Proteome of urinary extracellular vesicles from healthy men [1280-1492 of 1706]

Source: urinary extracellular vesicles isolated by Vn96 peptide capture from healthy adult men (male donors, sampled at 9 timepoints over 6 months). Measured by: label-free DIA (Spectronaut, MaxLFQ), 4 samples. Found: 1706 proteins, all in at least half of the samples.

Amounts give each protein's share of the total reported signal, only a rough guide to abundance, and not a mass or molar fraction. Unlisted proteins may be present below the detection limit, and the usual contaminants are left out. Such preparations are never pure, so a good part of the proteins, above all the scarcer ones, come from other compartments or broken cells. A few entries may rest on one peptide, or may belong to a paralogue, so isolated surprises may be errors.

| symbol | protein | abundance (ppm) | found in | known location |
| --- | --- | --- | --- | --- |
| AP2A2 | AP-2 complex subunit alpha-2 | 97 | 4/4 | cell membrane and membrane |
| HINT1 | Adenosine 5'-monophosphoramidase HINT1 | 96 | 4/4 | cytoplasm and nucleus |
| FABP5 | Fatty acid-binding protein 5 | 95 | 4/4 | cytoplasm and nucleus |
| ANG | Angiogenin | 95 | 4/4 | secreted and nucleus |
| XPNPEP1 | Xaa-Pro aminopeptidase 1 | 95 | 4/4 | cytoplasm and cytosol |
| ALDH7A1 | Alpha-aminoadipic semialdehyde dehydrogenase | 95 | 4/4 | cytoplasm and cytosol |
| A2ML1 | Alpha-2-macroglobulin-like protein 1 | 95 | 4/4 | secreted |
| DNPEP | Aspartyl aminopeptidase | 94 | 4/4 | cytoplasm |
| PTGES3 | Prostaglandin E synthase 3 | 94 | 3/4 | cytoplasm |
| PCOLCE | Procollagen C-endopeptidase enhancer 1 | 94 | 4/4 | secreted |
| DMBT1 | Scavenger receptor cysteine-rich domain-containing protein DMBT1 | 94 | 2/4 | secreted |
| HDHD3 | Haloacid dehalogenase-like hydrolase domain-containing protein 3 | 93 | 3/4 |  |
| FAM234A | Protein FAM234A | 93 | 4/4 | membrane |
| PAK4 | Serine/threonine-protein kinase PAK 4 | 93 | 4/4 | cytoplasm |
| MAN1B1 | Endoplasmic reticulum mannosyl-oligosaccharide 1,2-alpha-mannosidase | 93 | 4/4 | endoplasmic reticulum |
| ITGB1 | Integrin beta-1 | 93 | 4/4 | cell membrane and cell projection |
| VPS29 | Vacuolar protein sorting-associated protein 29 | 93 | 4/4 | cytoplasm and membrane |
| HIBADH | 3-hydroxyisobutyrate dehydrogenase, mitochondrial | 93 | 4/4 | mitochondrion |
| ATP6V0D2 | V-type proton ATPase subunit d 2 | 92 | 4/4 |  |
| PLCG2 | 1-phosphatidylinositol 4,5-bisphosphate phosphodiesterase gamma-2 | 92 | 4/4 | membrane raft |
| LAMTOR1 | Ragulator complex protein LAMTOR1 | 91 | 3/4 | lysosome and late endosome membrane |
| PAFAH1B1 | Platelet-activating factor acetylhydrolase IB subunit beta | 91 | 4/4 | cytoplasm and cytoskeleton |
| PON1 | Serum paraoxonase/arylesterase 1 | 91 | 4/4 | secreted and extracellular space |
| AP1B1 | AP-1 complex subunit beta-1 | 91 | 4/4 | Golgi and cytoplasmic vesicle |
| ACADM | Medium-chain specific acyl-CoA dehydrogenase, mitochondrial | 91 | 4/4 | mitochondrion |
| TMEM132A | Transmembrane protein 132A | 91 | 3/4 | Golgi and endoplasmic reticulum |
| GLUD1 | Glutamate dehydrogenase 1, mitochondrial | 91 | 4/4 | mitochondrion and endoplasmic reticulum |
| NECTIN4 | Nectin-4 | 91 | 4/4 | cell membrane and cell junction |
| SYT7 | Synaptotagmin-7 | 91 | 4/4 | cell membrane and presynaptic cell membrane |
| LAMB1 | Laminin subunit beta-1 | 90 | 4/4 | secreted and extracellular space |
| SOD2 | Superoxide dismutase [Mn], mitochondrial | 90 | 4/4 | mitochondrion |
| SYT1 | Synaptotagmin-1 | 90 | 3/4 | cytoplasmic vesicle and secretory vesicle membrane |
| RAB4A | Ras-related protein Rab-4A | 90 | 4/4 | membrane and cytoplasm |
| C5 | Complement C5 | 90 | 4/4 | secreted and target cell membrane |
| RP2 | Protein XRP2 | 90 | 4/4 | cell membrane and cell projection |
| SLC26A4 | Pendrin | 90 | 4/4 | cell membrane and apical cell membrane |
| FTH1 | Ferritin heavy chain | 90 | 4/4 | cytoplasm and lysosome |
| ART3 | Ecto-ADP-ribosyltransferase 3 | 90 | 2/4 | cell membrane |
| SPTBN1 | Spectrin beta chain, non-erythrocytic 1 | 89 | 4/4 | cytoplasm and cytoskeleton |
| GALNT10 | Polypeptide N-acetylgalactosaminyltransferase 10 | 89 | 4/4 | Golgi |
| PPP1CB | Serine/threonine-protein phosphatase PP1-beta catalytic subunit | 89 | 4/4 | cytoplasm and nucleus |
| RHOD | Rho-related GTP-binding protein RhoD | 89 | 4/4 | cell membrane and early endosome |
| FGB | Fibrinogen beta chain | 89 | 4/4 | secreted |
| APPL1 | DCC-interacting protein 13-alpha | 88 | 4/4 | early endosome membrane and nucleus |
| UQCRC1 | Cytochrome b-c1 complex subunit 1, mitochondrial | 88 | 4/4 | mitochondrion |
| NAPG | Gamma-soluble NSF attachment protein | 88 | 4/4 | membrane and Golgi |
| NRP1 | Neuropilin-1 | 88 | 4/4 | secreted and mitochondrion |
| FBXO2 | F-box only protein 2 | 88 | 4/4 | cytoplasm and microsome membrane |
| RPL10A | Large ribosomal subunit protein uL1 | 87 | 4/4 | cytoplasm |
| ANXA4 | Annexin A4 | 87 | 4/4 | zymogen granule membrane |
| SCAMP1 | Secretory carrier-associated membrane protein 1 | 87 | 4/4 | Golgi and recycling endosome membrane |
| APOA2 | Apolipoprotein A-II | 87 | 4/4 | secreted |
| NANS | N-acetylneuraminate-9-phosphate synthase | 86 | 4/4 |  |
| PLOD2 | Procollagen-lysine,2-oxoglutarate 5-dioxygenase 2 | 86 | 3/4 | rough endoplasmic reticulum membrane |
| PSMD7 | 26S proteasome non-ATPase regulatory subunit 7 | 86 | 4/4 |  |
| DCTN2 | Dynactin subunit 2 | 86 | 4/4 | cytoplasm and cytoskeleton |
| GIPC1 | PDZ domain-containing protein GIPC1 | 85 | 4/4 | cytoplasm and membrane |
| UCHL3 | Ubiquitin carboxyl-terminal hydrolase isozyme L3 | 85 | 4/4 | cytoplasm |
| PHYHD1 | Phytanoyl-CoA dioxygenase domain-containing protein 1 | 85 | 4/4 |  |
| PGM2 | Phosphopentomutase | 85 | 4/4 | cytoplasm and cytosol |
| TPT1 | Translationally-controlled tumor protein | 85 | 3/4 | cytoplasm |
| ARPC1B | Actin-related protein 2/3 complex subunit 1B | 85 | 4/4 | cytoplasm and cytoskeleton |
| PMVK | Phosphomevalonate kinase | 85 | 4/4 | cytoplasm and cytosol |
| CAB39L | Calcium-binding protein 39-like | 85 | 4/4 |  |
| APOC3 | Apolipoprotein C-III | 85 | 4/4 | secreted |
| PCK2 | Phosphoenolpyruvate carboxykinase [GTP], mitochondrial | 84 | 4/4 | mitochondrion |
| TXNDC16 | Thioredoxin domain-containing protein 16 | 84 | 4/4 | secreted and endoplasmic reticulum |
| ADGRG1 | Adhesion G-protein coupled receptor G1 | 84 | 4/4 | cell membrane and secreted |
| APMAP | Adipocyte plasma membrane-associated protein | 84 | 3/4 | membrane |
| DSG2 | Desmoglein-2 | 84 | 4/4 | cell membrane and cell junction |
| PSMD5 | 26S proteasome non-ATPase regulatory subunit 5 | 84 | 4/4 |  |
| RUVBL2 | RuvB-like 2 | 84 | 4/4 | nucleus and nucleoplasm |
| GNG5 | Guanine nucleotide-binding protein G(I)/G(S)/G(O) subunit gamma-5 | 83 | 4/4 | cell membrane |
| PSMB5 | Proteasome subunit beta type-5 | 83 | 4/4 | cytoplasm and nucleus |
| APOL1 | Apolipoprotein L1 | 82 | 4/4 | secreted |
| ACAA2 | 3-ketoacyl-CoA thiolase, mitochondrial | 82 | 4/4 | mitochondrion |
| TSTD1 | Thiosulfate:glutathione sulfurtransferase | 82 | 4/4 | cytoplasm and perinuclear region |
| RAP1GDS1 | Rap1 GTPase-GDP dissociation stimulator 1 | 82 | 4/4 | cytoplasm and cytosol |
| WASF2 | Actin-binding protein WASF2 | 82 | 4/4 | cytoplasm and cytoskeleton |
| PUDP | Pseudouridine-5'-phosphatase | 81 | 4/4 |  |
| GSTM4 | Glutathione S-transferase Mu 4 | 81 | 4/4 | cytoplasm |
| PLSCR4 | Phospholipid scramblase 4 | 81 | 4/4 | cell membrane and nucleus |
| NIT1 | Deaminated glutathione amidase | 81 | 4/4 | mitochondrion and cytoplasm |
| FKRP | Ribitol 5-phosphate transferase FKRP | 80 | 4/4 | Golgi and secreted |
| STUB1 | E3 ubiquitin-protein ligase CHIP | 80 | 4/4 | cytoplasm and nucleus |
| PTPN23 | Tyrosine-protein phosphatase non-receptor type 23 | 80 | 4/4 | nucleus and cytoplasm |
| VIL1 | Villin-1 | 80 | 4/4 | cytoplasm and cytoskeleton |
| RAB23 | Ras-related protein Rab-23 | 80 | 4/4 | cell membrane and cytoplasm |
| USP14 | Ubiquitin carboxyl-terminal hydrolase 14 | 79 | 4/4 | cytoplasm and cell membrane |
| COPS4 | COP9 signalosome complex subunit 4 | 79 | 4/4 | cytoplasm and nucleus |
| ACO2 | Aconitate hydratase, mitochondrial | 79 | 4/4 | mitochondrion |
| GNG7 | Guanine nucleotide-binding protein G(I)/G(S)/G(O) subunit gamma-7 | 79 | 4/4 | cell membrane |
| APOH | Beta-2-glycoprotein 1 | 78 | 4/4 | secreted |
| BLVRA | Biliverdin reductase A | 78 | 4/4 | cytoplasm and cytosol |
| NT5E | 5'-nucleotidase | 78 | 4/4 | cell membrane |
| B3GNT9 | UDP-GlcNAc:betaGal beta-1,3-N-acetylglucosaminyltransferase 9 | 78 | 4/4 | Golgi |
| RPS3 | Small ribosomal subunit protein uS3 | 77 | 4/4 | cytoplasm and nucleus |
| ELANE | Neutrophil elastase | 77 | 3/4 | cytoplasmic vesicle and phagosome |
| PSMD3 | 26S proteasome non-ATPase regulatory subunit 3 | 76 | 4/4 |  |
| PSMC5 | 26S proteasome regulatory subunit 8 | 76 | 4/4 | cytoplasm and nucleus |
| SLITRK5 | SLIT and NTRK-like protein 5 | 76 | 3/4 | membrane |
| CPPED1 | Serine/threonine-protein phosphatase CPPED1 | 76 | 4/4 | cytoplasm |
| GLG1 | Golgi apparatus protein 1 | 76 | 4/4 | Golgi and cytoplasm |
| PRKAG1 | 5'-AMP-activated protein kinase subunit gamma-1 | 76 | 4/4 |  |
| ATP6V0C | V-type proton ATPase 16 kDa proteolipid subunit c | 75 | 4/4 | cytoplasmic vesicle and clathrin-coated vesicle membrane |
| NIBAN1 | Protein Niban 1 | 75 | 4/4 | cytoplasm and membrane |
| PDE8A | High affinity cAMP-specific and IBMX-insensitive 3',5'-cyclic phosphodiesterase 8A | 75 | 4/4 |  |
| SNX9 | Sorting nexin-9 | 75 | 4/4 | cytoplasmic vesicle membrane and cell membrane |
| SMCO3 | Single-pass membrane and coiled-coil domain-containing protein 3 | 75 | 3/4 | membrane |
| IPO5 | Importin-5 | 75 | 4/4 | cytoplasm and nucleus |
| KIRREL1 | Kin of IRRE-like protein 1 | 75 | 4/4 | cell membrane |
| NSF | Vesicle-fusing ATPase | 75 | 4/4 | cytoplasm |
| SNX5 | Sorting nexin-5 | 75 | 4/4 | endosome and early endosome |
| FSTL4 | Follistatin-related protein 4 | 75 | 4/4 | secreted |
| ABI3BP | Target of Nesh-SH3 | 74 | 3/4 | secreted |
| SH3BGRL3 | SH3 domain-binding glutamic acid-rich-like protein 3 | 74 | 4/4 | cytoplasm and cytosol |
| ENPP2 | Autotaxin | 74 | 4/4 | secreted |
| G6PD | Glucose-6-phosphate 1-dehydrogenase | 74 | 4/4 | cytoplasm and cytosol |
| LGI2 | Leucine-rich repeat LGI family member 2 | 74 | 4/4 | secreted |
| PSMD6 | 26S proteasome non-ATPase regulatory subunit 6 | 73 | 4/4 |  |
| BZW1 | eIF5-mimic protein 2 | 73 | 4/4 |  |
| HPRT1 | Hypoxanthine-guanine phosphoribosyltransferase | 72 | 4/4 | cytoplasm |
| PAK2 | Serine/threonine-protein kinase PAK 2 | 72 | 4/4 | cytoplasm and nucleus |
| PELI2 | E3 ubiquitin-protein ligase pellino homolog 2 | 71 | 4/4 |  |
| S100A14 | Protein S100-A14 | 71 | 4/4 | cytoplasm |
| SELENOF | Selenoprotein F | 71 | 4/4 | endoplasmic reticulum |
| SPTAN1 | Spectrin alpha chain, non-erythrocytic 1 | 71 | 4/4 | cytoplasm and cytoskeleton |
| PTPN6 | Tyrosine-protein phosphatase non-receptor type 6 | 71 | 4/4 | cytoplasm and nucleus |
| SERPINB13 | Serpin B13 | 70 | 4/4 | cytoplasm |
| CAMK2D | Calcium/calmodulin-dependent protein kinase type II subunit delta | 70 | 4/4 | cell membrane and sarcolemma |
| RPS18 | Small ribosomal subunit protein uS13 | 70 | 4/4 | cytoplasm |
| ETFB | Electron transfer flavoprotein subunit beta | 70 | 4/4 | mitochondrion |
| CHST3 | Carbohydrate sulfotransferase 3 | 70 | 4/4 | Golgi |
| PSMC1 | 26S proteasome regulatory subunit 4 | 70 | 4/4 | cytoplasm and nucleus |
| FN3K | Fructosamine-3-kinase | 70 | 4/4 |  |
| RPLP0 | Large ribosomal subunit protein uL10 | 70 | 4/4 | nucleus and cytoplasm |
| HAVCR2 | Hepatitis A virus cellular receptor 2 | 70 | 4/4 | cell membrane and cell junction |
| SUGT1 | Protein SGT1 homolog | 69 | 4/4 | cytoplasm and nucleus |
| NCKAP1 | Nck-associated protein 1 | 69 | 4/4 | cell membrane and cell projection |
| SULT1C2 | Sulfotransferase 1C2 | 69 | 4/4 | cytoplasm and lysosome |
| RPS12 | Small ribosomal subunit protein eS12 | 69 | 3/4 | cytoplasm and nucleus |
| RPL8 | Large ribosomal subunit protein uL2 | 69 | 4/4 | cytoplasm |
| PRMT5 | Protein arginine N-methyltransferase 5 | 68 | 4/4 | cytoplasm and nucleus |
| AFMID | Kynurenine formamidase | 68 | 4/4 | cytoplasm and cytosol |
| OPLAH | 5-oxoprolinase | 68 | 4/4 | cytoplasm and cytosol |
| ACTR1B | Beta-centractin | 68 | 4/4 | cytoplasm and cytoskeleton |
| IPO4 | Importin-4 | 67 | 3/4 | cytoplasm and nucleus |
| TLN1 | Talin-1 | 67 | 4/4 | cell projection and ruffle membrane |
| SCIN | Scinderin | 67 | 4/4 | cytoplasm and cytoskeleton |
| FUT6 | 4-galactosyl-N-acetylglucosaminide 3-alpha-L-fucosyltransferase FUT6 | 67 | 4/4 | Golgi and secreted |
| DLD | Dihydrolipoyl dehydrogenase, mitochondrial | 67 | 4/4 | mitochondrion and nucleus |
| AP1S1 | AP-1 complex subunit sigma-1A | 66 | 4/4 | Golgi and cytoplasmic vesicle membrane |
| LTBP2 | Latent-transforming growth factor beta-binding protein 2 | 66 | 4/4 | secreted and extracellular space |
| ITCH | E3 ubiquitin-protein ligase Itchy homolog | 66 | 4/4 | cell membrane and cytoplasm |
| ENOSF1 | Mitochondrial enolase superfamily member 1 | 65 | 4/4 | mitochondrion |
| CDC42BPB | Serine/threonine-protein kinase MRCK beta | 65 | 4/4 | cytoplasm and cell membrane |
| FAM177A1 | Protein FAM177A1 | 65 | 4/4 |  |
| FGGY | FGGY carbohydrate kinase domain-containing protein | 65 | 4/4 |  |
| NIF3L1 | NIF3-like protein 1 | 65 | 3/4 | cytoplasm and nucleus |
| LAMTOR2 | Ragulator complex protein LAMTOR2 | 65 | 4/4 | late endosome membrane and lysosome |
| PSMD2 | 26S proteasome non-ATPase regulatory subunit 2 | 65 | 4/4 |  |
| ALDH16A1 | Aldehyde dehydrogenase family 16 member A1 | 64 | 4/4 |  |
| LRRC47 | Leucine-rich repeat-containing protein 47 | 64 | 4/4 |  |
| PRKACA | cAMP-dependent protein kinase catalytic subunit alpha | 64 | 4/4 | cytoplasm and cell membrane |
| PLOD1 | Procollagen-lysine,2-oxoglutarate 5-dioxygenase 1 | 64 | 4/4 | rough endoplasmic reticulum membrane |
| EIF3L | Eukaryotic translation initiation factor 3 subunit L | 64 | 4/4 | cytoplasm |
| RPS25 | Small ribosomal subunit protein eS25 | 64 | 4/4 | cytoplasm |
| MENT | Protein MENT | 64 | 3/4 | secreted |
| HMCN2 | Hemicentin-2 | 64 | 3/4 | secreted and extracellular space |
| STAM2 | Signal transducing adapter molecule 2 | 64 | 3/4 | cytoplasm and early endosome membrane |
| COPS3 | COP9 signalosome complex subunit 3 | 64 | 4/4 | cytoplasm and nucleus |
| STK26 | Serine/threonine-protein kinase 26 | 63 | 4/4 | cytoplasm and Golgi |
| STK11 | Serine/threonine-protein kinase STK11 | 63 | 4/4 | nucleus and cytoplasm |
| CYB5A | Cytochrome b5 | 63 | 4/4 | endoplasmic reticulum and microsome membrane |
| RAB17 | Ras-related protein Rab-17 | 63 | 4/4 | recycling endosome membrane and melanosome |
| EIF4A2 | Eukaryotic initiation factor 4A-II | 62 | 2/4 |  |
| RAB1B | Ras-related protein Rab-1B | 62 | 2/4 | cytoplasm and membrane |
| ACSM2B | Acyl-coenzyme A synthetase ACSM2B, mitochondrial | 62 | 3/4 | mitochondrion |
| PLXNB2 | Plexin-B2 | 62 | 4/4 | cell membrane |
| SDSL | Serine dehydratase-like | 62 | 4/4 |  |
| CSNK2B | Casein kinase II subunit beta | 62 | 4/4 | nucleus |
| COPG1 | Coatomer subunit gamma-1 | 62 | 4/4 | cytoplasm and Golgi |
| GNAZ | Guanine nucleotide-binding protein G(z) subunit alpha | 61 | 3/4 | membrane |
| PGM3 | Phosphoacetylglucosamine mutase | 61 | 4/4 |  |
| MAP2K2 | Dual specificity mitogen-activated protein kinase kinase 2 | 61 | 4/4 | cytoplasm and membrane |
| OLA1 | Obg-like ATPase 1 | 61 | 3/4 | cytoplasm and nucleus |
| GPS1 | COP9 signalosome complex subunit 1 | 61 | 4/4 | cytoplasm and nucleus |
| C7 | Complement component C7 | 61 | 4/4 | secreted and target cell membrane |
| CUL1 | Cullin-1 | 60 | 3/4 |  |
| SH3GLB2 | Endophilin-B2 | 60 | 4/4 | cytoplasm |
| RUVBL1 | RuvB-like 1 | 59 | 4/4 | nucleus and nucleoplasm |
| SLC16A4 | Monocarboxylate transporter 5 | 59 | 4/4 | cell membrane |
| ATXN10 | Ataxin-10 | 59 | 4/4 | cytoplasm and perinuclear region |
| COASY | Bifunctional coenzyme A synthase | 58 | 4/4 | cytoplasm and mitochondrion |
| HBG1 | Hemoglobin subunit gamma-1 | 58 | 4/4 |  |
| GMPPA | Mannose-1-phosphate guanylyltransferase regulatory subunit alpha | 58 | 4/4 | cytoplasm |
| HDDC2 | 5'-deoxynucleotidase HDDC2 | 58 | 4/4 |  |
| PLEKHF2 | Pleckstrin homology domain-containing family F member 2 | 58 | 3/4 | early endosome membrane and endoplasmic reticulum |
| SSH3 | Protein phosphatase Slingshot homolog 3 | 58 | 4/4 | cytoplasm and cytoskeleton |
| EEF1D | Elongation factor 1-delta | 58 | 4/4 | nucleus |
| DYNC1H1 | Cytoplasmic dynein 1 heavy chain 1 | 57 | 4/4 | cytoplasm and cytoskeleton |
| HSPA12A | Heat shock 70 kDa protein 12A | 57 | 4/4 | cytoplasm and nucleus |
| TNPO1 | Transportin-1 | 57 | 3/4 | cytoplasm and nucleus |
| CTNNA1 | Catenin alpha-1 | 57 | 4/4 | cytoplasm and cytoskeleton |
| LCP1 | Plastin-2 | 57 | 2/4 | cytoplasm and cytoskeleton |
| PSMD13 | 26S proteasome non-ATPase regulatory subunit 13 | 57 | 4/4 |  |
| ST3GAL1 | CMP-N-acetylneuraminate-beta-galactosamide-alpha-2,3-sialyltransferase 1 | 57 | 4/4 | Golgi and secreted |
| RAB34 | Ras-related protein Rab-34 | 56 | 4/4 | cytoplasm and Golgi |
| FLNB | Filamin-B | 56 | 4/4 | cytoplasm and cell cortex |
| SLC22A13 | Solute carrier family 22 member 13 | 56 | 4/4 | apical cell membrane |
| DPYSL2 | Dihydropyrimidinase-related protein 2 | 56 | 4/4 | cytoplasm and cytosol |
| PSMD1 | 26S proteasome non-ATPase regulatory subunit 1 | 56 | 4/4 |  |
| PIP4P1 | Type 1 phosphatidylinositol 4,5-bisphosphate 4-phosphatase | 55 | 3/4 | late endosome membrane and lysosome |